Zea mays LOC100286319, Blue copper protein

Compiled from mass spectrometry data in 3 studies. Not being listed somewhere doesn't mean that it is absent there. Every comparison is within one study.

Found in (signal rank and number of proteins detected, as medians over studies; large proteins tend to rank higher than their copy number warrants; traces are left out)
• root	no. 180 of 970 (2 studies, 140 to 210)

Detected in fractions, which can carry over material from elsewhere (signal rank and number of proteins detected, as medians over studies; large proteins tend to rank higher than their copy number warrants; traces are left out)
• root apoplast, apoplastic fluid	no. 150 of 1200 (1 study)

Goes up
• low nitrogen (10% N) vs high nitrogen (100% N) — roots of popcorn inbred line L80 (low nitrogen use efficiency) at V6 stage — 2.2-fold (n=3)